## RTNLB4 Reticulon-like protein B4, Arabidopsis thaliana

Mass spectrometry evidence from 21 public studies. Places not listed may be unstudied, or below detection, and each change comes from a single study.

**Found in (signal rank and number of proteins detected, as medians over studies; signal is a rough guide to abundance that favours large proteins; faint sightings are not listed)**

- cell suspension culture	no. 950 of 4800 (1 study)
- seed	no. 1400 of 7800 (1 study)
- root	no. 1700 of 5700 (6 studies, 1100 to 2200)
- mature pollen	no. 1500 of 3700 (1 study)
- whole plant	no. 2000 of 6500 (3 studies, 1700 to 4200)
- cultured cells	no. 1800 of 3500 (3 studies, 1500 to 3500)
- shoot	no. 2600 of 6000 (3 studies, 2200 to 2800)
- seedling	no. 3000 of 4700 (4 studies, 1900 to 4600)

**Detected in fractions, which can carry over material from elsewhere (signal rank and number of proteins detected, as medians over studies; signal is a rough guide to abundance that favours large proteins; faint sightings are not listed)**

- seed, polysomes	no. 740 of 5300 (1 study)
- cell suspension culture, soluble fraction	no. 1000 of 6000 (1 study)
- seed, monosomes	no. 1100 of 6300 (1 study)

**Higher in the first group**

- carbon starvation vs control with carbon, in atg5 knockout, in Arabidopsis thaliana plants: 2.2-fold (n=4)
- carbon starvation vs control with carbon, in atg7 knockout, in Arabidopsis thaliana plants: 1.7-fold (n=4)

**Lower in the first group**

- imbibed (48 h) vs after-ripened seeds, monosomal fraction, in seeds of Arabidopsis thaliana accession Cvi-0: 2.6-fold (n=3)

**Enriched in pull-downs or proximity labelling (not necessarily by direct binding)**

- PNET1-TurboID pull-down vs wild type, in streptavidin pull-downs of biotinylated proteins from 4-day-old Arabidopsis thaliana seedlings: quantified only in PNET1-TurboID (n=2)

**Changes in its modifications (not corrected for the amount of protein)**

- S31 phosphorylation (Q9FFS0): phosphate vs phosphate-starved, in Arabidopsis thaliana suspension cell cultures: 2.4-fold lower (n=4)